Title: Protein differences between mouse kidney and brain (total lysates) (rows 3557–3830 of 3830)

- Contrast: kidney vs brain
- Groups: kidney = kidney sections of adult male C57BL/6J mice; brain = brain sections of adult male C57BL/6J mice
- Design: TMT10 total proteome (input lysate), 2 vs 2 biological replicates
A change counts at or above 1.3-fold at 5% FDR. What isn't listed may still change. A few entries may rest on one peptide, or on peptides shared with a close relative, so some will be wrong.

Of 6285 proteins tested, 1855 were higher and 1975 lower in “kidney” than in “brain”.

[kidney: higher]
- Blvra (Biliverdin reductase A) | 1.4-fold
- Zc3h15 (Zinc finger CCCH domain-containing protein 15) | 1.4-fold
- Cyp4a12a (Cytochrome P450 4A12A) | 1.4-fold
- Glg1 (Golgi apparatus protein 1) | 1.4-fold
- Plekha6 (Pleckstrin homology domain-containing family A member 6) | 1.4-fold
- Nop2 (Probable 28S rRNA (cytosine-C(5))-methyltransferase) | 1.4-fold
- Aars2 (Alanine--tRNA ligase, mitochondrial) | 1.4-fold
- Myh14 (Myosin-14) | 1.4-fold
- Srp72 (Signal recognition particle subunit SRP72) | 1.4-fold
- Ndufv1 (NADH dehydrogenase [ubiquinone] flavoprotein 1, mitochondrial) | 1.4-fold
- Supv3l1 (ATP-dependent RNA helicase SUPV3L1, mitochondrial) | 1.4-fold
- Adam10 (Disintegrin and metalloproteinase domain-containing protein 10) | 1.4-fold
- Gmpr (GMP reductase 1) | 1.4-fold
- Srpra (Signal recognition particle receptor subunit alpha) | 1.4-fold
- Arfgap3 (ADP-ribosylation factor GTPase-activating protein 3) | 1.4-fold
- Rab11b (Ras-related protein Rab-11B) | 1.4-fold
- Cisd1 (CDGSH iron-sulfur domain-containing protein 1) | 1.4-fold
- Pa2g4 (Proliferation-associated protein 2G4) | 1.4-fold
- Cmpk2 (UMP-CMP kinase 2, mitochondrial) | 1.4-fold
- Btf3l4 (Transcription factor BTF3) | 1.4-fold
- Ankfy1 (Rabankyrin-5) | 1.4-fold
- Supt5h (Transcription elongation factor SPT5) | 1.4-fold
- Tnpo1 (Transportin-1) | 1.4-fold
- Eloa (Elongin-A) | 1.4-fold
- Pdia6 (Protein disulfide-isomerase A6) | 1.4-fold
- Golgb1 (Protein Golgb1) | 1.4-fold
- Ghitm (Growth hormone-inducible transmembrane protein) | 1.4-fold
- Ganab (Neutral alpha-glucosidase AB) | 1.4-fold
- Ndufa6 (NADH dehydrogenase [ubiquinone] 1 alpha subcomplex subunit 6) | 1.4-fold
- Mospd2 (Motile sperm domain-containing protein 2) | 1.4-fold
- Mybbp1a (MYB binding protein (P160) 1a, isoform CRA_b) | 1.4-fold
- Cert1 (Ceramide transfer protein) | 1.4-fold
- Dhx29 (ATP-dependent RNA helicase DHX29) | 1.4-fold
- Med4 (Mediator of RNA polymerase II transcription subunit 4) | 1.4-fold
- Saraf (Store-operated calcium entry-associated regulatory factor) | 1.4-fold
- Qars1 (Glutamine--tRNA ligase) | 1.4-fold
- Pon3 (Serum paraoxonase/lactonase 3) | 1.4-fold
- Snd1 (Staphylococcal nuclease domain-containing protein 1) | 1.4-fold
- Pdxdc1 (MCG129810, isoform CRA_c) | 1.4-fold
- Atad3a (ATPase family AAA domain-containing protein 3A) | 1.4-fold
- Nars2 (Asparaginyl-tRNA synthetase) | 1.4-fold
- Rras2 (Ras-related protein R-Ras2) | 1.4-fold
- Mtrex (Exosome RNA helicase MTR4) | 1.4-fold
- Acacb (Acetyl-CoA carboxylase 2) | 1.4-fold
- Clptm1 (Putative lipid scramblase CLPTM1) | 1.4-fold
- Tmem41b (Transmembrane protein 41B) | 1.4-fold
- Ndufa5 (NADH dehydrogenase [ubiquinone] 1 alpha subcomplex subunit 5) | 1.4-fold
- Ndufs1 (NADH-ubiquinone oxidoreductase 75 kDa subunit, mitochondrial) | 1.4-fold
- Mtco2 (Cytochrome c oxidase subunit 2) | 1.4-fold
- Ndufs3 (NADH dehydrogenase [ubiquinone] iron-sulfur protein 3, mitochondrial) | 1.4-fold
- Dhx15 (ATP-dependent RNA helicase DHX15) | 1.3-fold
- Ermp1 (Endoplasmic reticulum metallopeptidase 1) | 1.3-fold
- Rps3 (Small ribosomal subunit protein uS3) | 1.3-fold
- Smg1 (Serine/threonine-protein kinase SMG1) | 1.3-fold
- Dnajb11 (DnaJ homolog subfamily B member 11) | 1.3-fold
- Ufl1 (E3 UFM1-protein ligase 1) | 1.3-fold
- Prpf6 (Pre-mRNA-processing factor 6) | 1.3-fold
- Srp68 (Signal recognition particle subunit SRP68) | 1.3-fold
- Gmds (GDP-mannose 4,6 dehydratase) | 1.3-fold
- Atp13a1 (Endoplasmic reticulum transmembrane helix translocase) | 1.3-fold
- Tcerg1 (Transcription elongation regulator 1) | 1.3-fold
- Lnpep (Leucyl-cystinyl aminopeptidase) | 1.3-fold
- Raly (RNA-binding protein Raly) | 1.3-fold
- Top1 (DNA topoisomerase 1) | 1.3-fold
- Dhcr7 (7-dehydrocholesterol reductase) | 1.3-fold
- Lpcat3 (Lysophospholipid acyltransferase 5) | 1.3-fold
- Pcm1 (Pericentriolar material 1 protein) | 1.3-fold
- Gfpt1 (Glutamine--fructose-6-phosphate aminotransferase [isomerizing] 1) | 1.3-fold
- Clic4 (Chloride intracellular channel protein) | 1.3-fold
- Vps26a (Vacuolar protein sorting-associated protein 26A) | 1.3-fold
- Gbe1 (1,4-alpha-glucan-branching enzyme) | 1.3-fold
- Tmem126a (Transmembrane protein 126A) | 1.3-fold
- Ncl (Nucleolin) | 1.3-fold
- Cfdp1 (Craniofacial development protein 1) | 1.3-fold
- Ndufs2 (NADH dehydrogenase [ubiquinone] iron-sulfur protein 2, mitochondrial) | 1.3-fold
- Ngly1 (Peptide-N(4)-(N-acetyl-beta-glucosaminyl)asparagine amidase) | 1.3-fold
- Caprin1 (Caprin-1) | 1.3-fold
- Abcb7 (Iron-sulfur clusters transporter ABCB7, mitochondrial) | 1.3-fold
- U2surp (U2 snRNP-associated SURP motif-containing protein) | 1.3-fold

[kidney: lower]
- Gcc2 (GRIP and coiled-coil domain-containing protein 2) | 1.6-fold
- Exoc3 (Exocyst complex component 3) | 1.6-fold
- Emd (Emerin) | 1.6-fold
- Ipo9 (Importin-9) | 1.6-fold
- Strap (Serine-threonine kinase receptor-associated protein) | 1.6-fold
- Etnk1 (Ethanolamine kinase 1) | 1.6-fold
- Mef2c (Myocyte-specific enhancer factor 2C) | 1.6-fold
- Evc (Ellis-van Creveld syndrome protein homolog) | 1.6-fold
- Mtpn (Myotrophin) | 1.6-fold
- Atp6v1d (V-type proton ATPase subunit D) | 1.6-fold
- Hook3 (Protein Hook homolog 3) | 1.6-fold
- Cct5 (T-complex protein 1 subunit epsilon) | 1.6-fold
- Acaca (Acetyl-CoA carboxylase 1) | 1.6-fold
- Stk10 (Serine/threonine-protein kinase 10) | 1.6-fold
- Cdc16 (CDC16 cell division cycle 16 homolog (S. cerevisiae), isoform CRA_e) | 1.6-fold
- Ppp1cc (Serine/threonine-protein phosphatase PP1-gamma catalytic subunit) | 1.6-fold
- Arl3 (ADP-ribosylation factor-like protein 3) | 1.6-fold
- Tsc2 (Tuberin) | 1.6-fold
- Vps41 (Vacuolar protein sorting-associated protein 41 homolog) | 1.6-fold
- Tnc (Tenascin) | 1.6-fold
- Atxn10 (Ataxin-10) | 1.6-fold
- Washc4 (WASH complex subunit 4) | 1.6-fold
- Hnrnpa0 (Heterogeneous nuclear ribonucleoprotein A0) | 1.6-fold
- Cyp2a12 (Cytochrome P450 2A12) | 1.6-fold
- Phka1 (Phosphorylase b kinase regulatory subunit alpha, skeletal muscle isoform) | 1.6-fold
- Myo1d (Unconventional myosin-Id) | 1.6-fold
- Atp2a2 (Calcium-transporting ATPase) | 1.6-fold
- Vps8 (Vacuolar protein sorting-associated protein 8 homolog) | 1.6-fold
- Mocs3 (Adenylyltransferase and sulfurtransferase MOCS3) | 1.6-fold
- Herc1 (Protein Herc1) | 1.6-fold
- Vps11 (Vacuolar protein sorting-associated protein 11 homolog) | 1.6-fold
- Snx14 (Sorting nexin-14) | 1.6-fold
- Vps18 (Vacuolar protein sorting-associated protein 18 homolog) | 1.6-fold
- Cap1 (Adenylyl cyclase-associated protein 1) | 1.6-fold
- Tamm41 (Phosphatidate cytidylyltransferase, mitochondrial) | 1.5-fold
- Tcp1 (T-complex protein 1 subunit alpha) | 1.5-fold
- Arpc2 (Actin-related protein 2/3 complex subunit 2) | 1.5-fold
- Pals2 (Protein PALS2) | 1.5-fold
- Khdrbs1 (KH domain-containing, RNA-binding, signal transduction-associated protein 1) | 1.5-fold
- Map2k6 (Dual specificity mitogen-activated protein kinase kinase 6) | 1.5-fold
- Polr2h (DNA-directed RNA polymerases I, II, and III subunit RPABC3) | 1.5-fold
- Magi3 (Membrane associated guanylate kinase, WW and PDZ domain containing 3, isoform CRA_a) | 1.5-fold
- Mecp2 (Methyl-CpG-binding protein 2) | 1.5-fold
- Wdr1 (WD repeat-containing protein 1) | 1.5-fold
- Usp15 (Ubiquitin carboxyl-terminal hydrolase 15) | 1.5-fold
- Ktn1 (Kinectin) | 1.5-fold
- Trappc12 (Trafficking protein particle complex subunit 12) | 1.5-fold
- Eipr1 (EARP and GARP complex-interacting protein 1) | 1.5-fold
- Bsdc1 (BSD domain-containing protein 1) | 1.5-fold
- Nap1l4 (Nucleosome assembly protein 1-like 4) | 1.5-fold
- Cops5 (COP9 signalosome complex subunit 5) | 1.5-fold
- Rangap1 (Ran GTPase-activating protein 1) | 1.5-fold
- Fkbp8 (Peptidyl-prolyl cis-trans isomerase FKBP8) | 1.5-fold
- Dock9 (Dedicator of cytokinesis protein 9) | 1.5-fold
- Vps33b (Vacuolar protein sorting-associated protein 33B) | 1.5-fold
- Numb (Protein numb homolog) | 1.5-fold
- Sh3bgrl3 (SH3 domain-binding glutamic acid-rich-like protein 3) | 1.5-fold
- Dnajb1 (DnaJ (Hsp40) homolog, subfamily B, member 1) | 1.5-fold
- Coil (Coilin) | 1.5-fold
- Eif4a2 (Eukaryotic initiation factor 4A-II) | 1.5-fold
- Kif1b (Kinesin-like protein KIF1B) | 1.5-fold
- Dnaja2 (DnaJ homolog subfamily A member 2) | 1.5-fold
- Csrp1 (Cysteine and glycine-rich protein 1) | 1.5-fold
- Slc27a1 (Long-chain fatty acid transport protein 1) | 1.5-fold
- Ubp1 (Upstream-binding protein 1) | 1.5-fold
- Pon2 (Serum paraoxonase/arylesterase 2) | 1.5-fold
- Ipo4 (Importin-4) | 1.5-fold
- Mon2 (Mon2 protein) | 1.5-fold
- Mtmr2 (Mtmr2 protein) | 1.5-fold
- Abi1 (Abl interactor 1) | 1.5-fold
- Rab33b (Ras-related protein Rab-33B) | 1.5-fold
- Ppm1f (Protein phosphatase 1F) | 1.5-fold
- Cldnd1 (Claudin domain-containing protein 1) | 1.5-fold
- Pdpr (Pyruvate dehydrogenase phosphatase regulatory subunit, mitochondrial) | 1.5-fold
- Ampd3 (AMP deaminase 3) | 1.5-fold
- Uba6 (Ubiquitin-like modifier-activating enzyme 6) | 1.5-fold
- H1fx (H1 histone family, member X) | 1.5-fold
- Sept2 (Septin-2) | 1.5-fold
- Eif4h (Eukaryotic translation initiation factor 4H) | 1.5-fold
- Tfrc (Transferrin receptor protein 1) | 1.5-fold
- Agtpbp1 (Cytosolic carboxypeptidase 1) | 1.5-fold
- Ctnnb1 (Catenin beta-1) | 1.5-fold
- Cyp4v3 (Cytochrome P450 4V2) | 1.5-fold
- Cdc37 (Hsp90 co-chaperone Cdc37) | 1.5-fold
- Bbox1 (Gamma-butyrobetaine dioxygenase) | 1.5-fold
- Appl2 (DCC-interacting protein 13-beta) | 1.5-fold
- Cct2 (T-complex protein 1 subunit beta) | 1.5-fold
- Unc80 (Protein unc-80 homolog) | 1.5-fold
- Acp1 (Acp1 protein) | 1.5-fold
- Drg2 (Developmentally-regulated GTP-binding protein 2) | 1.5-fold
- Anapc2 (Anaphase-promoting complex subunit 2) | 1.5-fold
- Usp20 (Ubiquitin carboxyl-terminal hydrolase 20) | 1.5-fold
- Pank4 (4'-phosphopantetheine phosphatase) | 1.5-fold
- Prdx6 (Peroxiredoxin-6) | 1.5-fold
- Otc (Ornithine transcarbamylase, mitochondrial) | 1.5-fold
- Wipi2 (WD repeat domain phosphoinositide-interacting protein 2) | 1.5-fold
- Gucy1a1 (Guanylate cyclase soluble subunit alpha-1) | 1.5-fold
- Ube3a (Ubiquitin-protein ligase E3A) | 1.5-fold
- Cmas (Cytidine monophospho-N-acetylneuraminic acid synthetase) | 1.5-fold
- G6pdx (Glucose-6-phosphate 1-dehydrogenase X) | 1.5-fold
- Add3 (Gamma-adducin) | 1.5-fold
- Vps53 (Vacuolar protein sorting-associated protein 53 homolog) | 1.5-fold
- Exoc7 (Exocyst complex component 7) | 1.5-fold
- Gapvd1 (GTPase-activating protein and VPS9 domain-containing protein 1) | 1.5-fold
- Uba2 (SUMO-activating enzyme subunit 2) | 1.5-fold
- Arpin (Arpin) | 1.5-fold
- Psmd13 (26S proteasome non-ATPase regulatory subunit 13) | 1.5-fold
- Kif5a (Kinesin heavy chain isoform 5A) | 1.5-fold
- Luzp1 (Leucine zipper protein 1) | 1.5-fold
- Dock3 (Dedicator of cytokinesis protein 3) | 1.5-fold
- Gnai2 (Guanine nucleotide-binding protein G(i) subunit alpha-2) | 1.5-fold
- Wdr82 (MCG19514, isoform CRA_a) | 1.5-fold
- Chkb (Choline/ethanolamine kinase) | 1.5-fold
- Cct8 (T-complex protein 1 subunit theta) | 1.5-fold
- Nars1 (Asparagine--tRNA ligase, cytoplasmic) | 1.5-fold
- Fntb (Protein farnesyltransferase subunit beta) | 1.5-fold
- Abcf2 (ATP-binding cassette sub-family F member 2) | 1.5-fold
- Arhgef11 (Protein Arhgef11) | 1.5-fold
- Map4k5 (Mitogen-activated protein kinase kinase kinase kinase) | 1.5-fold
- Actr2 (Actin-related protein 2) | 1.5-fold
- Vps16 (Vacuolar protein sorting 16 (Yeast)) | 1.5-fold
- Atp6v1a (V-type proton ATPase catalytic subunit A) | 1.5-fold
- Tbc1d5 (TBC1 domain family member 5) | 1.5-fold
- Vps35 (Vacuolar protein sorting 35, isoform CRA_a) | 1.5-fold
- Ran (GTP-binding nuclear protein Ran) | 1.5-fold
- Mpdz (Multiple PDZ domain protein) | 1.4-fold
- Synj2bp (Synaptojanin-2-binding protein) | 1.4-fold
- Cct7 (T-complex protein 1 subunit eta) | 1.4-fold
- Fmnl1 (Formin-like 1, isoform CRA_c) | 1.4-fold
- Cbl (E3 ubiquitin-protein ligase CBL) | 1.4-fold
- Bag6 (Large proline-rich protein BAG6) | 1.4-fold
- Als2 (Alsin) | 1.4-fold
- Trim28 (Transcription intermediary factor 1-beta) | 1.4-fold
- Paip1 (Polyadenylate-binding protein-interacting protein 1) | 1.4-fold
- Acap2 (Arf-GAP with coiled-coil, ANK repeat and PH domain-containing protein 2) | 1.4-fold
- Cab39 (Calcium-binding protein 39) | 1.4-fold
- Cct6a (T-complex protein 1 subunit zeta) | 1.4-fold
- Ilf2 (Interleukin enhancer-binding factor 2) | 1.4-fold
- Cul1 (Cullin-1) | 1.4-fold
- Atxn2l (Ataxin-2-like protein) | 1.4-fold
- Abca1 (Phospholipid-transporting ATPase ABCA1) | 1.4-fold
- Chordc1 (Cysteine and histidine-rich domain-containing protein 1) | 1.4-fold
- Prpf19 (Pre-mRNA-processing factor 19) | 1.4-fold
- Tmx2 (Thioredoxin-related transmembrane protein 2) | 1.4-fold
- Ruvbl2 (RuvB-like helicase) | 1.4-fold
- Ppp2r5a (Serine/threonine-protein phosphatase 2A 56 kDa regulatory subunit alpha isoform) | 1.4-fold
- Atg9a (Autophagy-related protein 9A) | 1.4-fold
- Ripor1 (Rho family-interacting cell polarization regulator 1) | 1.4-fold
- Prep (Prolyl endopeptidase) | 1.4-fold
- Pak2 (Serine/threonine-protein kinase PAK 2) | 1.4-fold
- Hnrnph3 (MCG11326, isoform CRA_b) | 1.4-fold
- Nck1 (SH2/SH3 adapter protein Nck1) | 1.4-fold
- Actr3 (Actin-related protein 3) | 1.4-fold
- Rabgap1 (Rab GTPase-activating protein 1) | 1.4-fold
- Capzb (F-actin-capping protein subunit beta) | 1.4-fold
- Camsap2 (Calmodulin-regulated spectrin-associated protein 2) | 1.4-fold
- Agk (Acylglycerol kinase, mitochondrial) | 1.4-fold
- Clcn3 (H(+)/Cl(-) exchange transporter 3) | 1.4-fold
- Huwe1 (E3 ubiquitin-protein ligase HUWE1) | 1.4-fold
- Arhgap5 (Rho GTPase-activating protein 5) | 1.4-fold
- Cct3 (T-complex protein 1 subunit gamma) | 1.4-fold
- Chid1 (Chitinase domain-containing protein 1) | 1.4-fold
- Pdhx (Pyruvate dehydrogenase protein X component, mitochondrial) | 1.4-fold
- Rabl3 (Rab-like protein 3) | 1.4-fold
- Phkb (Phosphorylase b kinase regulatory subunit beta) | 1.4-fold
- Ppp6c (Serine/threonine-protein phosphatase 6 catalytic subunit) | 1.4-fold
- Hip1r (Huntingtin-interacting protein 1-related protein) | 1.4-fold
- Snx27 (Sorting nexin-27) | 1.4-fold
- Rp2 (Protein XRP2) | 1.4-fold
- Ate1 (Arginyl-tRNA--protein transferase 1) | 1.4-fold
- Ppa1 (Inorganic pyrophosphatase) | 1.4-fold
- Pcyt2 (Ethanolamine-phosphate cytidylyltransferase) | 1.4-fold
- Ddx6 (Probable ATP-dependent RNA helicase DDX6) | 1.4-fold
- Mpi (Mannose-6-phosphate isomerase) | 1.4-fold
- Ptpn23 (Tyrosine-protein phosphatase non-receptor type 23) | 1.4-fold
- Hnrnpd (Heterogeneous nuclear ribonucleoprotein D0) | 1.4-fold
- Etnppl (Ethanolamine-phosphate phospho-lyase) | 1.4-fold
- Xpo1 (Exportin-1) | 1.4-fold
- Cnot1 (CCR4-NOT transcription complex subunit 1) | 1.4-fold
- Mtor (Serine/threonine-protein kinase mTOR) | 1.4-fold
- Stx16 (Syntaxin-16) | 1.4-fold
- Ptk2 (Focal adhesion kinase 1) | 1.3-fold
- Slc44a2 (Choline transporter-like protein 2) | 1.3-fold
- Ublcp1 (Ubiquitin-like domain-containing CTD phosphatase 1) | 1.3-fold
- Psma1 (Proteasome subunit alpha type) | 1.3-fold
- Pkp4 (Plakophilin-4) | 1.3-fold
- Slmap (Sarcolemmal membrane-associated protein) | 1.3-fold
- Tex2 (Testis-expressed protein 2) | 1.3-fold
- Lsm12 (Protein LSM12) | 1.3-fold
- Me3 (NADP-dependent malic enzyme, mitochondrial) | 1.3-fold
- Gstm5 (Glutathione S-transferase Mu 5) | 1.3-fold
- Itsn2 (Intersectin-2) | 1.3-fold
- Hnrnph1 (Heterogeneous nuclear ribonucleoprotein H) | 1.3-fold
- Slc4a4 (Anion exchange protein) | 1.3-fold
- Mboat7 (Membrane-bound acylglycerophosphatidylinositol O-acyltransferase MBOAT7) | 1.3-fold